**Mesocricetus auratus Myl6 (Myosin light polypeptide 6) [A0A1U7R5E2]**

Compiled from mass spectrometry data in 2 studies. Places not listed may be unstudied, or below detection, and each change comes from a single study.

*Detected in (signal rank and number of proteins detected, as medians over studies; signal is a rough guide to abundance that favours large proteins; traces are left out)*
inferior colliculus: #660 of 5000 (1 study)
BHK-21 cells: #1100 of 7000 (1 study)

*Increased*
hamster BHK-21 fibroblast cells | 4 °C cold exposure vs 37 °C | 1.4-fold (n=4)